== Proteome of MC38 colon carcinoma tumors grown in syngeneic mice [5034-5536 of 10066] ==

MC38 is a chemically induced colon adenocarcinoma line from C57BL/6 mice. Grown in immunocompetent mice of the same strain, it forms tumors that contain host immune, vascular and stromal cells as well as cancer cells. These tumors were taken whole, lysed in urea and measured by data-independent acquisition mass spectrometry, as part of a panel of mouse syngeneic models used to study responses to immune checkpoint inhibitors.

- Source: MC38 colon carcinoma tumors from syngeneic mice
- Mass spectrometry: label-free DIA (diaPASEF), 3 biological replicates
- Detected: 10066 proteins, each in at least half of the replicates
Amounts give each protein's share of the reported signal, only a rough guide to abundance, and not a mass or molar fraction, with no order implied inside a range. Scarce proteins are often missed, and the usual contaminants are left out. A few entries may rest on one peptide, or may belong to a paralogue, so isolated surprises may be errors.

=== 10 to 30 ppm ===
Symbol	Protein name
Abcb11	Bile salt export pump
Abcc5	ATP-binding cassette sub-family C member 5
Abhd17b	Alpha/beta hydrolase domain-containing protein 17B
Abhd5	1-acylglycerol-3-phosphate O-acyltransferase ABHD5
Acbd6	Acyl-CoA-binding domain-containing protein 6
Acss1	Acetyl-coenzyme A synthetase 2-like, mitochondrial
Actg2	Actin, gamma-enteric smooth muscle
Adam15	Disintegrin and metalloproteinase domain-containing protein 15
Adap2	Arf-GAP with dual PH domain-containing protein 2
Adat2	tRNA-specific adenosine deaminase 2
Agfg2	Arf-GAP domain and FG repeat-containing protein 2
Ahsa2	Activator of 90 kDa heat shock protein ATPase homolog 2
Aida	Axin interactor, dorsalization-associated protein
Aldh4a1	Delta-1-pyrroline-5-carboxylate dehydrogenase, mitochondrial
Alg14	UDP-N-acetylglucosamine transferase subunit ALG14
Alkbh3	Alpha-ketoglutarate-dependent dioxygenase alkB homolog 3
Ammecr1	Nuclear protein AMMECR1
Anapc16	Anaphase-promoting complex subunit 16
Anapc2	Anaphase-promoting complex subunit 2
Ank2	Ankyrin-2
Ankle2	Ankyrin repeat and LEM domain-containing protein 2
Ankrd52	Serine/threonine-protein phosphatase 6 regulatory ankyrin repeat subunit C
Ap1g2	AP-1 complex subunit gamma-like 2
Apoc3	Apolipoprotein C-III
Arih2	E3 ubiquitin-protein ligase ARIH2
Arl2bp	ADP-ribosylation factor-like protein 2-binding protein
Arl5a	ADP-ribosylation factor-like protein 5A
As3mt	Arsenite methyltransferase
Atg101	Autophagy-related protein 101
Atg2a	Autophagy-related protein 2 homolog A
Atg2b	Autophagy-related protein 2 homolog B
Atp5if1	ATPase inhibitor, mitochondrial
Atp6v0c	V-type proton ATPase 16 kDa proteolipid subunit c
Atp6v1e2	V-type proton ATPase subunit E 2
Atrx	Transcriptional regulator ATRX
B4galt5	Beta-1,4-galactosyltransferase 5
Basp1	Brain acid soluble protein 1
Bet1	BET1 homolog
Bin2	Bridging integrator 2
Birc5	Baculoviral IAP repeat-containing protein 5
Bloc1s4	Biogenesis of lysosome-related organelles complex 1 subunit 4
Bloc1s5	Biogenesis of lysosome-related organelles complex 1 subunit 5
Bst1	ADP-ribosyl cyclase/cyclic ADP-ribose hydrolase 2
Btk	Tyrosine-protein kinase BTK
C2cd5	C2 domain-containing protein 5
Ca13	Carbonic anhydrase 13
Ca6	Carbonic anhydrase 6
Capn15	Calpain-15
Casp9	Caspase-9
Cavin2	Caveolae-associated protein 2
Ccdc171	Coiled-coil domain-containing protein 171
Ccdc186	Coiled-coil domain-containing protein 186
Ccdc43	Coiled-coil domain-containing protein 43
Ccdc88b	Coiled-coil domain-containing protein 88B
Ccdc9	Coiled-coil domain-containing protein 9
Ccnd1	G1/S-specific cyclin-D1
Cdc123	Translation initiation factor eIF2 assembly protein
Cdc26	Anaphase-promoting complex subunit CDC26
Cdc45	Cell division control protein 45 homolog
Cdh6	Cadherin-6
Cdkn2b	Cyclin-dependent kinase 4 inhibitor B
Cdv3	Protein CDV3
Cebpb	CCAAT/enhancer-binding protein beta
Cebpzos	Protein CEBPZOS
Cers4	Ceramide synthase 4
Cfap418	Cilia- and flagella-associated protein 418
Cfap58	Cilia- and flagella-associated protein 58
Chchd1	Small ribosomal subunit protein mS37
Chd1	Chromodomain-helicase-DNA-binding protein 1
Chka	Choline kinase alpha
Chmp7	Charged multivesicular body protein 7
Chpf	Chondroitin sulfate synthase 2
Chpt1	Cholinephosphotransferase 1
Chsy1	Chondroitin sulfate synthase 1
Cirop	Ciliated left-right organizer metallopeptidase
Cks2	Cyclin-dependent kinases regulatory subunit 2
Clec2i	C-type lectin domain family 2 member I
Clec7a	C-type lectin domain family 7 member A
Clk3	Dual specificity protein kinase CLK3
Cln8	Protein CLN8
Cmklr1	Chemerin-like receptor 1
Cnot2	CCR4-NOT transcription complex subunit 2
Cnot6l	CCR4-NOT transcription complex subunit 6-like
Cnpy3	Protein canopy homolog 3
Cobll1	Cordon-bleu protein-like 1
Cog8	Conserved oligomeric Golgi complex subunit 8
Coil	Coilin
Col15a1	Collagen alpha-1(XV) chain
Commd6	COMM domain-containing protein 6
Cox11	Cytochrome c oxidase assembly protein COX11, mitochondrial
Cox14	Cytochrome c oxidase assembly protein COX14
Cox15	Heme A synthase COX15
Cps1	Carbamoyl-phosphate synthase [ammonia], mitochondrial
Crcp	DNA-directed RNA polymerase III subunit RPC9
Creg1	Protein CREG1
Crip1	Cysteine-rich protein 1
Crot	Peroxisomal carnitine O-octanoyltransferase
Cryl1	Lambda-crystallin homolog
Cryzl2	Quinone oxidoreductase-like protein 2
Csad	Cysteine sulfinic acid decarboxylase
Csf2ra	Granulocyte-macrophage colony-stimulating factor receptor subunit alpha
Ctdspl	CTD small phosphatase-like protein
Ctdspl2	CTD small phosphatase-like protein 2
Ctsg	Cathepsin G
Cwc15	Spliceosome-associated protein CWC15 homolog
Cyb561d2	Transmembrane reductase CYB561D2
D17h6s53e	Uncharacterized protein C6orf47 homolog
Dapk3	Death-associated protein kinase 3
Dgat1	Diacylglycerol O-acyltransferase 1
Dgcr8	Microprocessor complex subunit DGCR8
Dhcr24	Delta(24)-sterol reductase
Dhrs3	Short-chain dehydrogenase/reductase 3
Dipk2a	Divergent protein kinase domain 2A
Dlgap5	Disks large-associated protein 5
Dnajb2	DnaJ homolog subfamily B member 2
Dnajc21	DnaJ homolog subfamily C member 21
Dnajc5	DnaJ homolog subfamily C member 5
Dok3	Docking protein 3
Dph5	Diphthine methyl ester synthase
Dpp8	Dipeptidyl peptidase 8
Drosha	Ribonuclease 3
Dse	Dermatan-sulfate epimerase
Dtnbp1	Dysbindin
Dynlt2b	Dynein light chain Tctex-type protein 2B
Edem3	ER degradation-enhancing alpha-mannosidase-like protein 3
Edil3	EGF-like repeat and discoidin I-like domain-containing protein 3
Eef1akmt2	EEF1A lysine methyltransferase 2
Eef2k	Eukaryotic elongation factor 2 kinase
Emp1	Epithelial membrane protein 1
Enpp4	Bis(5'-adenosyl)-triphosphatase enpp4
Epb41l3	Band 4.1-like protein 3
Epg5	Ectopic P granules protein 5 homolog
Ephx1	Epoxide hydrolase 1
Erlec1	Endoplasmic reticulum lectin 1
Ero1b	ERO1-like protein beta
Esam	Endothelial cell-selective adhesion molecule
Etv6	Transcription factor ETV6
Exoc6	Exocyst complex component 6
Extl3	Exostosin-like 3
Fam234b	Protein FAM234B
Farp2	FERM, ARHGEF and pleckstrin domain-containing protein 2
Fastkd5	FAST kinase domain-containing protein 5, mitochondrial
Fbln5	Fibulin-5
Fbxo3	F-box only protein 3
Fbxo4	F-box only protein 4
Fbxo6	F-box only protein 6
Fbxo7	F-box only protein 7
Fbxw11	F-box/WD repeat-containing protein 11
Fdft1	Squalene synthase
Fermt1	Fermitin family homolog 1
Fggy	FGGY carbohydrate kinase domain-containing protein
Fkrp	Ribitol 5-phosphate transferase FKRP
Fry	Protein furry homolog
Fuca1	Tissue alpha-L-fucosidase
Fyn	Tyrosine-protein kinase Fyn
Gale	UDP-glucose 4-epimerase
Gan	Gigaxonin
Gba2	Non-lysosomal glucosylceramidase
Gcc2	GRIP and coiled-coil domain-containing protein 2
Gcnt1	Beta-1,3-galactosyl-O-glycosyl-glycoprotein beta-1,6-N-acetylglucosaminyltransferase
Gemin2	Gem-associated protein 2
Ggcx	Vitamin K-dependent gamma-carboxylase
Gja1	Gap junction alpha-1 protein
Gmeb2	Glucocorticoid modulatory element-binding protein 2
Gnao1	Guanine nucleotide-binding protein G(o) subunit alpha
Gng7	Guanine nucleotide-binding protein G(I)/G(S)/G(O) subunit gamma-7
Gnptab	N-acetylglucosamine-1-phosphotransferase subunits alpha/beta
Golga3	Golgin subfamily A member 3
Golga4	Golgin subfamily A member 4
Gpam	Glycerol-3-phosphate acyltransferase 1, mitochondrial
Gpat3	Glycerol-3-phosphate acyltransferase 3
Gpat4	Glycerol-3-phosphate acyltransferase 4
Gpn3	GPN-loop GTPase 3
Gpsm1	G-protein-signaling modulator 1
Gpsm3	G-protein-signaling modulator 3
Gtf2h2	General transcription factor IIH subunit 2
Gtf3c2	General transcription factor 3C polypeptide 2
Gtpbp3	5-taurinomethyluridine-[tRNA] synthase subunit GTPB3, mitochondrial
Gtpbp8	GTP-binding protein 8
Gulp1	PTB domain-containing engulfment adapter protein 1
Gzmc	Granzyme C
Gzme	Granzyme E
Gzmf	Granzyme F
Haus1	HAUS augmin-like complex subunit 1
Haus3	HAUS augmin-like complex subunit 3
Haus7	HAUS augmin-like complex subunit 7
Hid1	Protein HID1
Hint3	Adenosine 5'-monophosphoramidase HINT3
Hip1r	Huntingtin-interacting protein 1-related protein
Hscb	Iron-sulfur cluster co-chaperone protein HscB
Hspa1l	Heat shock 70 kDa protein 1-like
Iba57	Iron-sulfur cluster assembly factor IBA57, mitochondrial
Ift22	Intraflagellar transport protein 22 homolog
Ighv1-62-3/Ighv1-72	Ig heavy chain V region 1-62-3
Il16	Pro-interleukin-16
Il33	Interleukin-33
Inpp5b	Type II inositol 1,4,5-trisphosphate 5-phosphatase
Iqsec1	IQ motif and SEC7 domain-containing protein 1
Irf5	Interferon regulatory factor 5
Isg20l2	Interferon-stimulated 20 kDa exonuclease-like 2
Isoc2a	Isochorismatase domain-containing protein 2A
Itga7	Integrin alpha-7
Itih1	Inter-alpha-trypsin inhibitor heavy chain H1
Itpr2	Inositol 1,4,5-trisphosphate-gated calcium channel ITPR2
Josd2	Josephin-2
Kat8	Histone acetyltransferase KAT8
Kcnab1	Voltage-gated potassium channel subunit beta-1
Kctd1	BTB/POZ domain-containing protein KCTD1
Kdm3b	Lysine-specific demethylase 3B
Kdm4a	Lysine-specific demethylase 4A
Kdm5a	Lysine-specific demethylase 5A
Kif22	Kinesin-like protein KIF22
Kin	DNA/RNA-binding protein KIN17
Klkb1	Plasma kallikrein
Kri1	Protein KRI1 homolog
Krt18	Keratin, type I cytoskeletal 18
Kxd1	KxDL motif-containing protein 1
Larp4b	La-related protein 4B
Lilrb4a	Leukocyte immunoglobulin-like receptor subfamily B member 4A
Lipe	Hormone-sensitive lipase
Lmbrd2	G-protein coupled receptor-associated protein LMBRD2
Lrp1b	Low-density lipoprotein receptor-related protein 1B
Lrrc8e	Volume-regulated anion channel subunit LRRC8E
Lsm5	U6 snRNA-associated Sm-like protein LSm5
Ltbp1	Latent-transforming growth factor beta-binding protein 1
Luzp1	Leucine zipper protein 1
Lyrm4	LYR motif-containing protein 4
Mad2l1bp	MAD2L1-binding protein
Man2b2	Epididymis-specific alpha-mannosidase
Man2c1	Alpha-mannosidase 2C1
Manba	Beta-mannosidase
Map2k3	Dual specificity mitogen-activated protein kinase kinase 3
Mapk8	Mitogen-activated protein kinase 8
Mark3	MAP/microtubule affinity-regulating kinase 3
Mcpt2	Mast cell protease 2
Me3	NADP-dependent malic enzyme, mitochondrial
Med13l	Mediator of RNA polymerase II transcription subunit 13-like
Med24	Mediator of RNA polymerase II transcription subunit 24
Med25	Mediator of RNA polymerase II transcription subunit 25
Med27	Mediator of RNA polymerase II transcription subunit 27
Melk	Maternal embryonic leucine zipper kinase
Men1	Menin
Mettl17	Ribosome assembly protein METTL17, mitochondrial
Mettl21A	Protein N-lysine methyltransferase METTL21A
Mettl26	Methyltransferase-like 26
Mgat5	Alpha-1,6-mannosylglycoprotein 6-beta-N-acetylglucosaminyltransferase A
Mgll	Monoglyceride lipase
Mgme1	Mitochondrial genome maintenance exonuclease 1
Micos13	MICOS complex subunit MIC13
Mios	GATOR2 complex protein MIOS
Mipep	Mitochondrial intermediate peptidase
Mitd1	MIT domain-containing protein 1
Mlst8	Target of rapamycin complex subunit LST8
Mlycd	Malonyl-CoA decarboxylase, mitochondrial
Mmtag2	Multiple myeloma tumor-associated protein 2 homolog
Mnat1	CDK-activating kinase assembly factor MAT1
Mob2	MOB kinase activator 2
Morc2a	ATPase MORC2A
Mospd1	Motile sperm domain-containing protein 1
Mphosph8	M-phase phosphoprotein 8
Mrgbp	MRG/MORF4L-binding protein
Ms4a6b	Membrane-spanning 4-domains subfamily A member 6B
Mtatp6	ATP synthase F(0) complex subunit a
Mtm1	Myotubularin
Mto1	5-taurinomethyluridine-[tRNA] synthase subunit MTO1, mitochondrial
Mtres1	Mitochondrial transcription rescue factor 1
Mtx2	Metaxin-2
Myh7	Myosin-7
Myo10	Unconventional myosin-X
Mzt2	Mitotic-spindle organizing protein 2
Naf1	H/ACA ribonucleoprotein complex non-core subunit NAF1
Nbeal2	Neurobeachin-like protein 2
Ndufv3	NADH dehydrogenase [ubiquinone] flavoprotein 3, mitochondrial
Nfatc2	Nuclear factor of activated T-cells, cytoplasmic 2
Nlrx1	NLR family member X1
Nol12	Nucleolar protein 12
Notch3	Neurogenic locus notch homolog protein 3
Nr2c2ap	Nuclear receptor 2C2-associated protein
Nt5e	5'-nucleotidase
Nudt16	U8 snoRNA-decapping enzyme
Nudt19	Acyl-coenzyme A diphosphatase NUDT19
Nudt7	Peroxisomal coenzyme A diphosphatase NUDT7
Nufip2	FMR1-interacting protein NUFIP2
Numb	Protein numb homolog
Oma1	Metalloendopeptidase OMA1, mitochondrial
Orm2	Alpha-1-acid glycoprotein 2
Osbpl3	Oxysterol-binding protein-related protein 3
Otub2	Ubiquitin thioesterase OTUB2
Oxnad1	Oxidoreductase NAD-binding domain-containing protein 1
P01644	Ig kappa chain V-V region HP R16.7
P01806	Ig heavy chain V region 441
P2ry2	P2Y purinoceptor 2
P2ry6	P2Y purinoceptor 6
P33monox	Putative monooxygenase p33MONOX
Pak4	Serine/threonine-protein kinase PAK 4
Palm	Paralemmin-1
Pank3	Pantothenate kinase 3
Parp10	Protein mono-ADP-ribosyltransferase PARP10
Patz1	POZ (BTB) and AT hook-containing zinc finger 1
Pcbd2	Pterin-4-alpha-carbinolamine dehydratase 2
Pcbp4	Poly(rC)-binding protein 4
Pdp1	[Pyruvate dehydrogenase [acetyl-transferring]]-phosphatase 1, mitochondrial
Pdss2	All trans-polyprenyl-diphosphate synthase PDSS2
Pdzd8	PDZ domain-containing protein 8
Pex6	Peroxisomal ATPase PEX6
Pgm2l1	Glucose 1,6-bisphosphate synthase
Pgpep1	Pyroglutamyl-peptidase 1
Phactr1	Phosphatase and actin regulator 1
Phf2	Lysine-specific demethylase PHF2
Phrf1	PHD and RING finger domain-containing protein 1
Pi4kb	Phosphatidylinositol 4-kinase beta
Pign	GPI ethanolamine phosphate transferase 1
Pip5k1c	Phosphatidylinositol 4-phosphate 5-kinase type-1 gamma
Pitpnc1	Cytoplasmic phosphatidylinositol transfer protein 1
Pkd2	Polycystin-2
Plekhf1	Pleckstrin homology domain-containing family F member 1
Plekhf2	Pleckstrin homology domain-containing family F member 2
Plekhh3	Pleckstrin homology domain-containing family H member 3
Pmvk	Phosphomevalonate kinase
Pole2	DNA polymerase epsilon subunit 2
Polr3b	DNA-directed RNA polymerase III subunit RPC2
Polr3c	DNA-directed RNA polymerase III subunit RPC3
Ppp1r12c	Protein phosphatase 1 regulatory subunit 12C
Ppp1r13l	RelA-associated inhibitor
Ppp2r5b	Serine/threonine-protein phosphatase 2A 56 kDa regulatory subunit beta isoform
Ppp4r3b	Serine/threonine-protein phosphatase 4 regulatory subunit 3B
Prkaa2	5'-AMP-activated protein kinase catalytic subunit alpha-2
Prkci	Protein kinase C iota type
Prkd2	Serine/threonine-protein kinase D2
Procr	Endothelial protein C receptor
Prorsd1	Prolyl-tRNA synthetase associated domain-containing protein 1
Prrc2c	Protein PRRC2C
Psme3ip1	PSME3-interacting protein
Pstpip1	Proline-serine-threonine phosphatase-interacting protein 1
Pten	Phosphatidylinositol 3,4,5-trisphosphate 3-phosphatase and dual-specificity protein phosphatase PTEN
Ptk2b	Protein-tyrosine kinase 2-beta
Ptprb	Receptor-type tyrosine-protein phosphatase beta
Pts	6-pyruvoyl tetrahydrobiopterin synthase
Pus10	tRNA pseudouridine synthase Pus10
Qrich1	Transcriptional regulator QRICH1
Rab27a	Ras-related protein Rab-27A
Rab29	Ras-related protein Rab-7L1
Rab39b	Ras-related protein Rab-39B
Rabgef1	Rab5 GDP/GTP exchange factor
Ralgapb	Ral GTPase-activating protein subunit beta
Ranbp10	Ran-binding protein 10
Rasa4	Ras GTPase-activating protein 4
Rbp1	Retinol-binding protein 1
Rbpms	RNA-binding protein with multiple splicing
Rbpms2	RNA-binding protein with multiple splicing 2
Rcc1l	RCC1-like G exchanging factor-like protein
Rel	Proto-oncogene c-Rel
Retreg3	Reticulophagy regulator 3
Rfwd3	E3 ubiquitin-protein ligase RFWD3
Rgcc	Regulator of cell cycle RGCC
Rgs19	Regulator of G-protein signaling 19
Rif1	Telomere-associated protein RIF1
Rilpl1	RILP-like protein 1
Rin3	Ras and Rab interactor 3
Rmnd1	Required for meiotic nuclear division protein 1 homolog
Rmnd5a	E3 ubiquitin-protein ligase RMND5A
Rnaset2a/Rnaset2b	Ribonuclease T2-A
Rnf170	E3 ubiquitin-protein ligase RNF170
Rnf2	E3 ubiquitin-protein ligase RING2
Rngtt	mRNA-capping enzyme
Rnpc3	RNA-binding region-containing protein 3
Rpp14	Ribonuclease P protein subunit p14
Rprd2	Regulation of nuclear pre-mRNA domain-containing protein 2
Rps6kc1	Ribosomal protein S6 kinase delta-1
Runx1	Runt-related transcription factor 1
Sap130	Histone deacetylase complex subunit SAP130
Sap30	Histone deacetylase complex subunit SAP30
Sar1a	Small COPII coat GTPase SAR1A
Sbno2	Protein strawberry notch homolog 2
Scd1	Acyl-CoA desaturase 1
Selenok	Selenoprotein K
Selenom	Selenoprotein M
Selenow	Selenoprotein W
Sema3a	Semaphorin-3A
Septin5	Septin-5
Sestd1	SEC14 domain and spectrin repeat-containing protein 1
Sfxn5	Sideroflexin-5
Sgf29	SAGA-associated factor 29
Sgpp1	Sphingosine-1-phosphate phosphatase 1
Sh3glb2	Endophilin-B2
Sik2	Serine/threonine-protein kinase SIK2
Slc15a4	Solute carrier family 15 member 4
Slc25a19	Mitochondrial thiamine pyrophosphate carrier
Slc30a9	Proton-coupled zinc antiporter SLC30A9, mitochondrial
Slc35b1	Solute carrier family 35 member B1
Slc39a13	Zinc transporter ZIP13
Slc7a1	High affinity cationic amino acid transporter 1
Slc7a6	Y+L amino acid transporter 2
Slc7a6os	Probable RNA polymerase II nuclear localization protein SLC7A6OS
Smap1	Stromal membrane-associated protein 1
Smim20	Small integral membrane protein 20
Smpd1	Sphingomyelin phosphodiesterase
Smpdl3b	Acid sphingomyelinase-like phosphodiesterase 3b
Smurf2	E3 ubiquitin-protein ligase SMURF2
Smyd3	Histone-lysine N-methyltransferase SMYD3
Snupn	Snurportin-1
Snx13	Sorting nexin-13
Snx24	Sorting nexin-24
Spast	Spastin
Spata9	Spermatogenesis-associated protein 9
Spin1	Spindlin-1
Stambpl1	AMSH-like protease
Stard5	StAR-related lipid transfer protein 5
Steap4	Metalloreductase STEAP4
Steep1	STING ER exit protein
Ston1	Stonin-1
Strbp	Spermatid perinuclear RNA-binding protein
Stx3	Syntaxin-3
Syngr1	Synaptogyrin-1
Taf5l	TAF5-like RNA polymerase II p300/CBP-associated factor-associated factor 65 kDa subunit 5L
Taf6	Transcription initiation factor TFIID subunit 6
Taf7	Transcription initiation factor TFIID subunit 7
Tapt1	Transmembrane anterior posterior transformation protein 1
Tatdn1	Deoxyribonuclease TATDN1
Tbc1d10b	TBC1 domain family member 10B
Tbc1d9	TBC1 domain family member 9
Tbpl1	TATA box-binding protein-like 1
Tcf21	Transcription factor 21
Tdg	G/T mismatch-specific thymine DNA glycosylase
Tecpr1	Tectonin beta-propeller repeat-containing protein 1
Telo2	Telomere length regulation protein TEL2 homolog
Tex30	Testis-expressed protein 30
Tfe3	Transcription factor E3
Thtpa	Thiamine-triphosphatase
Tia1	Cytotoxic granule associated RNA binding protein TIA1
Timm10b	Mitochondrial import inner membrane translocase subunit Tim10 B
Tjap1	Tight junction-associated protein 1
Tjp2	Tight junction protein 2
Tm7sf3	Transmembrane 7 superfamily member 3
Tmem104	Transmembrane protein 104
Tmem119	Transmembrane protein 119
Tmem135	Transmembrane protein 135
Tmem176b	Transmembrane protein 176B
Tmem179b	Transmembrane protein 179B
Tmem59	Transmembrane protein 59
Tmem68	DGAT1/2-independent enzyme synthesizing storage lipids
Tmprss13	Transmembrane protease serine 13
Tns2	Tensin-2
Tp53rkb	EKC/KEOPS complex subunit Tp53rkb
Tppp	Tubulin polymerization-promoting protein
Trim14	Tripartite motif-containing protein 14
Trim24	Transcription intermediary factor 1-alpha
Trim27	Zinc finger protein RFP
Trim59	Tripartite motif-containing protein 59
Tsen2	tRNA-splicing endonuclease subunit Sen2
Tsen34	tRNA-splicing endonuclease subunit Sen34
Ttc17	Tetratricopeptide repeat protein 17
Ttc28	Tetratricopeptide repeat protein 28
Ttc7a	Tetratricopeptide repeat protein 7A
Ttpal	Alpha-tocopherol transfer protein-like
Tut4	Terminal uridylyltransferase 4
Tvp23b	Golgi apparatus membrane protein TVP23 homolog B
Txndc15	Thioredoxin domain-containing protein 15
Txndc16	Thioredoxin domain-containing protein 16
Ubash3b	Ubiquitin-associated and SH3 domain-containing protein B
Ubl7	Ubiquitin-like protein 7
Ubxn6	UBX domain-containing protein 6
Usf1	Upstream stimulatory factor 1
Usf2	Upstream stimulatory factor 2
Usp16	Ubiquitin carboxyl-terminal hydrolase 16
Usp46	Ubiquitin carboxyl-terminal hydrolase 46
Uvrag	UV radiation resistance-associated protein
Vipas39	Spermatogenesis-defective protein 39 homolog
Vps33b	Vacuolar protein sorting-associated protein 33B
Vps37c	Vacuolar protein sorting-associated protein 37C
Washc3	WASH complex subunit 3
Wasl	Actin nucleation-promoting factor WASL
Wbp4	WW domain-binding protein 4
Wdr13	WD repeat-containing protein 13
Wdr20	WD repeat-containing protein 20
Wdr45	WD repeat domain phosphoinositide-interacting protein 4
Wwp2	NEDD4-like E3 ubiquitin-protein ligase WWP2
Xrcc4	DNA repair protein XRCC4
Yeats4	YEATS domain-containing protein 4
Yif1a	Protein YIF1A
Ylpm1	YLP motif-containing protein 1
Ythdc2	3'-5' RNA helicase YTHDC2
Ythdf1	YTH domain-containing family protein 1
Ythdf2	YTH domain-containing family protein 2
Zbtb20	Zinc finger and BTB domain-containing protein 20
Zc3h14	Zinc finger CCCH domain-containing protein 14
Zc3h18	Zinc finger CCCH domain-containing protein 18
Zcchc2	Zinc finger CCHC domain-containing protein 2
Zcchc24	Zinc finger CCHC domain-containing protein 24
Zdhhc17	Palmitoyltransferase ZDHHC17
Zdhhc6	Palmitoyltransferase ZDHHC6
Zfand6	AN1-type zinc finger protein 6
Zfp36l1	mRNA decay activator protein ZFP36L1
Zfp91	E3 ubiquitin-protein ligase ZFP91
Zfyve1	Zinc finger FYVE domain-containing protein 1
Zmat2	Zinc finger matrin-type protein 2
Zmym4	Zinc finger MYM-type protein 4
Znf239	Zinc finger protein 239
Znf462	Zinc finger protein 462
Znf771	Zinc finger protein 771
Znf800	Zinc finger protein 800
Znhit2	Zinc finger HIT domain-containing protein 2
Zyg11b	Protein zyg-11 homolog B